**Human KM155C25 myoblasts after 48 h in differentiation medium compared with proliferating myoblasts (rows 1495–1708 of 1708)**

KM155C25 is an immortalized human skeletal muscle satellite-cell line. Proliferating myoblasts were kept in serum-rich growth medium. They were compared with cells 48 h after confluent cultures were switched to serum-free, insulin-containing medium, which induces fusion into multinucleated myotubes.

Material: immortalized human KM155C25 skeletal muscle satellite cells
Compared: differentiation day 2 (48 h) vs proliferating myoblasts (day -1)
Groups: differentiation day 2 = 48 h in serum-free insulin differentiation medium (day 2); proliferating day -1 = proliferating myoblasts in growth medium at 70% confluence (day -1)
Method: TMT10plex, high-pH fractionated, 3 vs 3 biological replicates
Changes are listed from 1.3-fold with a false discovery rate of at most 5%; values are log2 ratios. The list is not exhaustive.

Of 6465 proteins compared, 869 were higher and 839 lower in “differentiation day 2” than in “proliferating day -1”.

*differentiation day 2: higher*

| symbol | protein id | protein name | log2 fold change | same direction in |
| --- | --- | --- | --- | --- |
| TUFM | P49411 | Elongation factor Tu, mitochondrial | +0.4 | 3/3 |
| TAPBP | O15533 | Tapasin | +0.4 | 3/3 |
| IMMT | Q16891 | MICOS complex subunit MIC60 | +0.4 | 3/3 |
| GSN | P06396 | Gelsolin | +0.4 | 3/3 |
| TMEM11 | P17152 | Transmembrane protein 11, mitochondrial | +0.4 | 3/3 |
| OGDH | Q02218 | 2-oxoglutarate dehydrogenase complex component E1 | +0.4 | 3/3 |
| RNF146 | Q9NTX7 | E3 ubiquitin-protein ligase RNF146 | +0.4 | 3/3 |
| VPS13C | Q709C8 | Intermembrane lipid transfer protein VPS13C | +0.4 | 3/3 |
| IDH3G | P51553 | Isocitrate dehydrogenase [NAD] subunit gamma, mitochondrial | +0.4 | 3/3 |
| ADK | P55263 | Adenosine kinase | +0.4 | 3/3 |
| CELF1 | Q92879 | CUGBP Elav-like family member 1 | +0.4 | 3/3 |
| KLC4 | Q9NSK0 | Kinesin light chain 4 | +0.4 | 3/3 |
| ACAA2 | P42765 | 3-ketoacyl-CoA thiolase, mitochondrial | +0.4 | 3/3 |
| CRTC1 | Q6UUV9 | CREB-regulated transcription coactivator 1 | +0.4 | 3/3 |
| STAT2 | P52630 | Signal transducer and activator of transcription 2 | +0.4 | 3/3 |
| POMGNT2 | Q8NAT1 | Protein O-linked-mannose beta-1,4-N-acetylglucosaminyltransferase 2 | +0.4 | 3/3 |
| ATP5PD | O75947 | ATP synthase peripheral stalk subunit d, mitochondrial | +0.4 | 3/3 |
| MYO1D | O94832 | Unconventional myosin-Id | +0.4 | 3/3 |
| ALDH3B1 | P43353 | Aldehyde dehydrogenase family 3 member B1 | +0.4 | 3/3 |
| ATP5F1B | P06576 | ATP synthase F(1) complex subunit beta, mitochondrial | +0.4 | 3/3 |
| MRPS11 | P82912 | Small ribosomal subunit protein uS11m | +0.4 | 3/3 |
| MDH2 | P40926 | Malate dehydrogenase, mitochondrial | +0.4 | 3/3 |
| DNAJC16 | Q9Y2G8 | DnaJ homolog subfamily C member 16 | +0.4 | 3/3 |
| GCLC | P48506 | Glutamate--cysteine ligase catalytic subunit | +0.4 | 3/3 |
| S100A4 | P26447 | Protein S100-A4 | +0.4 | 3/3 |
| CHCHD3 | Q9NX63 | MICOS complex subunit MIC19 | +0.4 | 3/3 |
| CRELD1 | Q96HD1 | Protein disulfide isomerase CRELD1 | +0.4 | 3/3 |
| DNAJB5 | O75953 | DnaJ homolog subfamily B member 5 | +0.4 | 3/3 |
| RHOT1 | Q8IXI2 | Mitochondrial Rho GTPase 1 | +0.4 | 3/3 |
| SPRY2 | O43597 | Protein sprouty homolog 2 | +0.4 | 3/3 |
| UBTD2 | Q8WUN7 | Ubiquitin domain-containing protein 2 | +0.4 | 3/3 |
| CCDC90B | Q9GZT6 | Coiled-coil domain-containing protein 90B, mitochondrial | +0.4 | 3/3 |
| MCCC2 | Q9HCC0 | Methylcrotonoyl-CoA carboxylase beta chain, mitochondrial | +0.4 | 3/3 |
| HADHA | P40939 | Trifunctional enzyme subunit alpha, mitochondrial | +0.4 | 3/3 |
| BCAS3 | Q9H6U6 | BCAS3 microtubule associated cell migration factor | +0.4 | 3/3 |
| SLC1A4 | P43007 | Neutral amino acid transporter A | +0.4 | 3/3 |
| PCBP4 | P57723 | Poly(rC)-binding protein 4 | +0.4 | 3/3 |
| MRPS33 | Q9Y291 | Small ribosomal subunit protein mS33 | +0.4 | 3/3 |
| AMPD2 | Q01433 | AMP deaminase 2 | +0.4 | 3/3 |
| COL6A2 | P12110 | Collagen alpha-2(VI) chain | +0.4 | 3/3 |
| TSPAN3 | O60637 | Tetraspanin-3 | +0.4 | 3/3 |
| MAN2C1 | Q9NTJ4 | Alpha-mannosidase 2C1 | +0.4 | 3/3 |
| FBXW9 | Q5XUX1 | F-box/WD repeat-containing protein 9 | +0.4 | 3/3 |
| UTRN | P46939 | Utrophin | +0.4 | 3/3 |
| SLC16A1 | P53985 | Monocarboxylate transporter 1 | +0.4 | 3/3 |
| MRPS31 | Q92665 | Small ribosomal subunit protein mS31 | +0.4 | 3/3 |
| DCXR | Q7Z4W1 | L-xylulose reductase | +0.4 | 3/3 |
| KIF13A | Q9H1H9 | Kinesin-like protein KIF13A | +0.4 | 3/3 |
| PTPMT1 | Q8WUK0 | Phosphatidylglycerophosphatase and protein-tyrosine phosphatase 1 | +0.4 | 3/3 |
| NDUFB8 | O95169 | NADH dehydrogenase [ubiquinone] 1 beta subcomplex subunit 8, mitochondrial | +0.4 | 3/3 |
| MED13L | Q71F56 | Mediator of RNA polymerase II transcription subunit 13-like | +0.4 | 3/3 |
| MYO10 | Q9HD67 | Unconventional myosin-X | +0.4 | 3/3 |
| LEMD2 | Q8NC56 | LEM domain-containing protein 2 | +0.4 | 3/3 |
| ATP5F1D | P30049 | ATP synthase F(1) complex subunit delta, mitochondrial | +0.4 | 3/3 |
| HINT2 | Q9BX68 | Adenosine 5'-monophosphoramidase HINT2 | +0.4 | 3/3 |
| EPM2AIP1 | Q7L775 | EPM2A-interacting protein 1 | +0.4 | 3/3 |
| MYO18A | Q92614 | Unconventional myosin-XVIIIa | +0.4 | 3/3 |
| PPA2 | Q9H2U2 | Inorganic pyrophosphatase 2, mitochondrial | +0.4 | 3/3 |
| FAHD1 | Q6P587 | Oxaloacetate tautomerase FAHD1, mitochondrial | +0.4 | 3/3 |
| CYHR1 | Q6ZMK1 | Cysteine and histidine-rich protein 1 | +0.4 | 3/3 |
| OCIAD1 | Q9NX40 | OCIA domain-containing protein 1 | +0.4 | 3/3 |
| STAT3 | P40763 | Signal transducer and activator of transcription 3 | +0.4 | 3/3 |
| SYVN1 | Q86TM6 | E3 ubiquitin-protein ligase synoviolin | +0.4 | 3/3 |
| SIX4 | Q9UIU6 | Homeobox protein SIX4 | +0.4 | 3/3 |
| ULK3 | Q6PHR2 | Serine/threonine-protein kinase ULK3 | +0.4 | 3/3 |
| GNAI1 | P63096 | Guanine nucleotide-binding protein G(i) subunit alpha-1 | +0.4 | 3/3 |
| NDUFA7 | O95182 | NADH dehydrogenase [ubiquinone] 1 alpha subcomplex subunit 7 | +0.4 | 3/3 |
| IDH3B | O43837 | Isocitrate dehydrogenase [NAD] subunit beta, mitochondrial | +0.4 | 3/3 |
| HIBCH | Q6NVY1 | 3-hydroxyisobutyryl-CoA hydrolase, mitochondrial | +0.4 | 3/3 |
| MECR | Q9BV79 | Enoyl-[acyl-carrier-protein] reductase, mitochondrial | +0.4 | 3/3 |
| FURIN | P09958 | Furin | +0.4 | 3/3 |
| COL18A1 | P39060 | Collagen alpha-1(XVIII) chain | +0.4 | 3/3 |
| NDUFV1 | P49821 | NADH dehydrogenase [ubiquinone] flavoprotein 1, mitochondrial | +0.4 | 3/3 |
| HECW2 | Q9P2P5 | E3 ubiquitin-protein ligase HECW2 | +0.4 | 3/3 |
| ATP5ME | P56385 | ATP synthase F(0) complex subunit e, mitochondrial | +0.4 | 3/3 |
| MTRES1 | Q9P0P8 | Mitochondrial transcription rescue factor 1 | +0.4 | 3/3 |
| TRIM55 | Q9BYV6 | Tripartite motif-containing protein 55 | +0.4 | 3/3 |
| NDUFS2 | O75306 | NADH dehydrogenase [ubiquinone] iron-sulfur protein 2, mitochondrial | +0.4 | 3/3 |
| NDUFA6 | P56556 | NADH dehydrogenase [ubiquinone] 1 alpha subcomplex subunit 6 | +0.4 | 3/3 |
| SSH3 | Q8TE77 | Protein phosphatase Slingshot homolog 3 | +0.4 | 3/3 |
| ZMYM2 | Q9UBW7 | Zinc finger MYM-type protein 2 | +0.4 | 3/3 |
| SLC25A12 | O75746 | Electrogenic aspartate/glutamate antiporter SLC25A12, mitochondrial | +0.4 | 3/3 |
| CTSB | P07858 | Cathepsin B | +0.4 | 3/3 |
| SSBP1 | Q04837 | Single-stranded DNA-binding protein, mitochondrial | +0.4 | 3/3 |
| TFCP2 | Q12800 | Alpha-globin transcription factor CP2 | +0.4 | 3/3 |
| SAMM50 | Q9Y512 | Sorting and assembly machinery component 50 homolog | +0.4 | 3/3 |
| ZKSCAN8 | Q15776 | Zinc finger protein with KRAB and SCAN domains 8 | +0.4 | 3/3 |
| NDUFA9 | Q16795 | NADH dehydrogenase [ubiquinone] 1 alpha subcomplex subunit 9, mitochondrial | +0.4 | 3/3 |
| PRPF39 | Q86UA1 | Pre-mRNA-processing factor 39 | +0.4 | 3/3 |
| DIPK2A | Q8NDZ4 | Divergent protein kinase domain 2A | +0.4 | 3/3 |
| HMG20A | Q9NP66 | High mobility group protein 20A | +0.4 | 3/3 |
| NRIP1 | P48552 | Nuclear receptor-interacting protein 1 | +0.4 | 3/3 |
| NDUFB7 | P17568 | NADH dehydrogenase [ubiquinone] 1 beta subcomplex subunit 7 | +0.4 | 3/3 |
| SORT1 | Q99523 | Sortilin | +0.4 | 3/3 |
| MRPL2 | Q5T653 | Large ribosomal subunit protein uL2m | +0.4 | 3/3 |
| SUPV3L1 | Q8IYB8 | ATP-dependent RNA helicase SUPV3L1, mitochondrial | +0.4 | 3/3 |
| E2F4 | Q16254 | Transcription factor E2F4 | +0.4 | 3/3 |
| NEDD4L | Q96PU5 | E3 ubiquitin-protein ligase NEDD4-like | +0.4 | 3/3 |
| BRF1 | Q92994 | Transcription factor IIIB 90 kDa subunit | +0.4 | 3/3 |
| PDHA1 | P08559 | Pyruvate dehydrogenase E1 component subunit alpha, somatic form, mitochondrial | +0.4 | 3/3 |
| SEL1L | Q9UBV2 | Protein sel-1 homolog 1 | +0.4 | 3/3 |
| ZNF316 | A6NFI3 | Zinc finger protein 316 | +0.4 | 3/3 |
| CUL5 | Q93034 | Cullin-5 | +0.4 | 3/3 |
| ARHGEF6 | Q15052 | Rho guanine nucleotide exchange factor 6 | +0.4 | 3/3 |
| PPP6R2 | O75170 | Serine/threonine-protein phosphatase 6 regulatory subunit 2 | +0.4 | 3/3 |
| TMEM160 | Q9NX00 | Transmembrane protein 160 | +0.4 | 3/3 |
| PCGF5 | Q86SE9 | Polycomb group RING finger protein 5 | +0.4 | 3/3 |
| CACNA1S | Q13698 | Voltage-dependent L-type calcium channel subunit alpha-1S | +0.4 | 3/3 |
| APOOL | Q6UXV4 | MICOS complex subunit MIC27 | +0.4 | 3/3 |
| PHB2 | Q99623 | Prohibitin-2 | +0.4 | 3/3 |
| TP53BP1 | Q12888 | TP53-binding protein 1 | +0.4 | 3/3 |
| MTSS2 | Q765P7 | Protein MTSS 2 | +0.4 | 3/3 |
| NDUFS1 | P28331 | NADH-ubiquinone oxidoreductase 75 kDa subunit, mitochondrial | +0.4 | 3/3 |
| KMT5B | Q4FZB7 | Histone-lysine N-methyltransferase KMT5B | +0.4 | 3/3 |
| NUMA1 | Q14980 | Nuclear mitotic apparatus protein 1 | +0.4 | 3/3 |
| GUSB | P08236 | Beta-glucuronidase | +0.4 | 3/3 |
| C1QBP | Q07021 | Complement component 1 Q subcomponent-binding protein, mitochondrial | +0.4 | 3/3 |
| USP9Y | O00507 | Ubiquitin carboxyl-terminal hydrolase 9Y | +0.4 | 3/3 |
| COX5B | P10606 | Cytochrome c oxidase subunit 5B, mitochondrial | +0.4 | 3/3 |
| COX4I1 | P13073 | Cytochrome c oxidase subunit 4 isoform 1, mitochondrial | +0.4 | 3/3 |
| TBC1D24 | Q9ULP9 | TBC1 domain family member 24 | +0.4 | 3/3 |
| LAMP1 | P11279 | Lysosome-associated membrane glycoprotein 1 | +0.4 | 3/3 |

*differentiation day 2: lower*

| gene name | accession | name | log2 fold change | same direction in |
| --- | --- | --- | --- | --- |
| PPIB | P23284 | Peptidyl-prolyl cis-trans isomerase B | -0.4 | 3/3 |
| RPS2 | P15880 | Small ribosomal subunit protein uS5 | -0.4 | 3/3 |
| RAB18 | Q9NP72 | Ras-related protein Rab-18 | -0.4 | 3/3 |
| NRAS | P01111 | GTPase NRas | -0.4 | 3/3 |
| NF2 | P35240 | Merlin | -0.4 | 3/3 |
| HDLBP | Q00341 | Vigilin | -0.4 | 3/3 |
| RPL37 | P61927 | Large ribosomal subunit protein eL37 | -0.4 | 3/3 |
| MAN2A1 | Q16706 | Alpha-mannosidase 2 | -0.4 | 3/3 |
| MOB3A | Q96BX8 | MOB kinase activator 3A | -0.4 | 3/3 |
| HOOK3 | Q86VS8 | Protein Hook homolog 3 | -0.4 | 3/3 |
| CLIP1 | P30622 | CAP-Gly domain-containing linker protein 1 | -0.4 | 3/3 |
| RPSA | P08865 | Small ribosomal subunit protein uS2 | -0.4 | 3/3 |
| PDCD5 | O14737 | Programmed cell death protein 5 | -0.4 | 3/3 |
| TMEM185B | Q9H7F4 | Transmembrane protein 185B | -0.4 | 3/3 |
| BTF3 | P20290 | Transcription factor BTF3 | -0.4 | 3/3 |
| STC2 | O76061 | Stanniocalcin-2 | -0.4 | 3/3 |
| EIF2B2 | P49770 | Translation initiation factor eIF2B subunit beta | -0.4 | 3/3 |
| UCK2 | Q9BZX2 | Uridine-cytidine kinase 2 | -0.4 | 3/3 |
| BAZ1B | Q9UIG0 | Tyrosine-protein kinase BAZ1B | -0.4 | 3/3 |
| MINDY3 | Q9H8M7 | Ubiquitin carboxyl-terminal hydrolase MINDY-3 | -0.4 | 3/3 |
| TXNDC5 | Q8NBS9 | Thioredoxin domain-containing protein 5 | -0.4 | 3/3 |
| LRRC59 | Q96AG4 | Leucine-rich repeat-containing protein 59 | -0.4 | 3/3 |
| ATG3 | Q9NT62 | Ubiquitin-like-conjugating enzyme ATG3 | -0.4 | 3/3 |
| FNDC3B | Q53EP0 | Fibronectin type III domain-containing protein 3B | -0.4 | 3/3 |
| CTU2 | Q2VPK5 | Cytoplasmic tRNA 2-thiolation protein 2 | -0.4 | 3/3 |
| MCRIP1 | C9JLW8 | Mapk-regulated corepressor-interacting protein 1 | -0.4 | 3/3 |
| TCP11L1 | Q9NUJ3 | T-complex protein 11-like protein 1 | -0.4 | 3/3 |
| SLC30A7 | Q8NEW0 | Zinc transporter 7 | -0.4 | 3/3 |
| CNOT7 | Q9UIV1 | CCR4-NOT transcription complex subunit 7 | -0.4 | 3/3 |
| GALNT5 | Q7Z7M9 | Polypeptide N-acetylgalactosaminyltransferase 5 | -0.4 | 3/3 |
| DNAJC17 | Q9NVM6 | DnaJ homolog subfamily C member 17 | -0.4 | 3/3 |
| MIOS | Q9NXC5 | GATOR2 complex protein MIOS | -0.4 | 3/3 |
| RHOA | P61586 | Transforming protein RhoA | -0.4 | 3/3 |
| SACM1L | Q9NTJ5 | Phosphatidylinositol-3-phosphatase SAC1 | -0.4 | 3/3 |
| PDLIM5 | Q96HC4 | PDZ and LIM domain protein 5 | -0.4 | 3/3 |
| RPAP3 | Q9H6T3 | RNA polymerase II-associated protein 3 | -0.4 | 3/3 |
| COPA | P53621 | Coatomer subunit alpha | -0.4 | 3/3 |
| KIAA2013 | Q8IYS2 | Uncharacterized protein KIAA2013 | -0.4 | 3/3 |
| RPGR | Q92834 | X-linked retinitis pigmentosa GTPase regulator | -0.4 | 3/3 |
| ASCC3 | Q8N3C0 | Activating signal cointegrator 1 complex subunit 3 | -0.4 | 3/3 |
| C9orf78 | Q9NZ63 | Splicing factor C9orf78 | -0.4 | 3/3 |
| YRDC | Q86U90 | Threonylcarbamoyl-AMP synthase | -0.4 | 3/3 |
| PDXDC1 | Q6P996 | Pyridoxal-dependent decarboxylase domain-containing protein 1 | -0.4 | 3/3 |
| TUT7 | Q5VYS8 | Terminal uridylyltransferase 7 | -0.4 | 3/3 |
| FAU | P62861 | Ubiquitin-like FUBI-ribosomal protein eS30 fusion protein | -0.4 | 3/3 |
| C11orf68 | Q9H3H3 | UPF0696 protein C11orf68 | -0.4 | 3/3 |
| FUS | P35637 | RNA-binding protein FUS | -0.4 | 3/3 |
| SPAG1 | Q07617 | Sperm-associated antigen 1 | -0.4 | 3/3 |
| SEC62 | Q99442 | Translocation protein SEC62 | -0.4 | 3/3 |
| HEBP1 | Q9NRV9 | Heme-binding protein 1 | -0.4 | 3/3 |
| NUDT15 | Q9NV35 | Nucleotide triphosphate diphosphatase NUDT15 | -0.4 | 3/3 |
| IWS1 | Q96ST2 | Protein IWS1 homolog | -0.4 | 3/3 |
| CKAP5 | Q14008 | Cytoskeleton-associated protein 5 | -0.4 | 3/3 |
| ACTL6A | O96019 | Actin-like protein 6A | -0.4 | 3/3 |
| SERINC3 | Q13530 | Serine incorporator 3 | -0.4 | 3/3 |
| GALNT7 | Q86SF2 | N-acetylgalactosaminyltransferase 7 | -0.4 | 3/3 |
| CCDC88A | Q3V6T2 | Girdin | -0.4 | 3/3 |
| GRAMD2B | Q96HH9 | GRAM domain-containing protein 2B | -0.4 | 3/3 |
| EXOSC9 | Q06265 | Exosome complex component RRP45 | -0.4 | 3/3 |
| VRK1 | Q99986 | Serine/threonine-protein kinase VRK1 | -0.4 | 3/3 |
| PXDN | Q92626 | Peroxidasin homolog | -0.4 | 3/3 |
| MYO1E | Q12965 | Unconventional myosin-Ie | -0.4 | 3/3 |
| PPP2R5E | Q16537 | Serine/threonine-protein phosphatase 2A 56 kDa regulatory subunit epsilon isoform | -0.4 | 3/3 |
| PTMA | P06454 | Prothymosin alpha | -0.4 | 3/3 |
| RPL11 | P62913 | Large ribosomal subunit protein uL5 | -0.4 | 3/3 |
| RPLP0 | P05388 | Large ribosomal subunit protein uL10 | -0.4 | 3/3 |
| SYDE1 | Q6ZW31 | Rho GTPase-activating protein SYDE1 | -0.4 | 3/3 |
| ARMC6 | Q6NXE6 | Armadillo repeat-containing protein 6 | -0.4 | 3/3 |
| CXorf38 | Q8TB03 | Uncharacterized protein CXorf38 | -0.4 | 3/3 |
| RPS3A | P61247 | Small ribosomal subunit protein eS1 | -0.4 | 3/3 |
| COMMD4 | Q9H0A8 | COMM domain-containing protein 4 | -0.4 | 3/3 |
| RIC8A | Q9NPQ8 | Chaperone Ric-8A | -0.4 | 3/3 |
| EIF5A | P63241 | Eukaryotic translation initiation factor 5A-1 | -0.4 | 3/3 |
| DNAJC7 | Q99615 | DnaJ homolog subfamily C member 7 | -0.4 | 3/3 |
| CRACR2A | Q9BSW2 | EF-hand calcium-binding domain-containing protein 4B | -0.4 | 3/3 |
| NRBF2 | Q96F24 | Nuclear receptor-binding factor 2 | -0.4 | 3/3 |
| CAPG | P40121 | Macrophage-capping protein | -0.4 | 3/3 |
| PPM1G | O15355 | Protein phosphatase 1G | -0.4 | 3/3 |
| ARPC1B | O15143 | Actin-related protein 2/3 complex subunit 1B | -0.4 | 3/3 |
| SEC14L2 | O76054 | SEC14-like protein 2 | -0.4 | 3/3 |
| RPS4X | P62701 | Small ribosomal subunit protein eS4, X isoform | -0.4 | 3/3 |
| CDC123 | O75794 | Translation initiation factor eIF2 assembly protein | -0.4 | 3/3 |
| CBR3 | O75828 | Carbonyl reductase [NADPH] 3 | -0.4 | 3/3 |
| SECISBP2L | Q93073 | Selenocysteine insertion sequence-binding protein 2-like | -0.4 | 3/3 |
| PLEKHG2 | Q9H7P9 | Pleckstrin homology domain-containing family G member 2 | -0.4 | 3/3 |
| SCML2 | Q9UQR0 | Sex comb on midleg-like protein 2 | -0.4 | 3/3 |
| DNAJC15 | Q9Y5T4 | DnaJ homolog subfamily C member 15 | -0.4 | 3/3 |
| PAICS | P22234 | Bifunctional phosphoribosylaminoimidazole carboxylase/phosphoribosylaminoimidazole succinocarboxamide synthetase | -0.4 | 3/3 |
| PAG1 | Q9NWQ8 | Phosphoprotein associated with glycosphingolipid-enriched microdomains 1 | -0.4 | 3/3 |
| CAMSAP2 | Q08AD1 | Calmodulin-regulated spectrin-associated protein 2 | -0.4 | 3/3 |
| PSME3 | P61289 | Proteasome activator complex subunit 3 | -0.4 | 3/3 |
| RPL23A | P62750 | Large ribosomal subunit protein uL23 | -0.4 | 3/3 |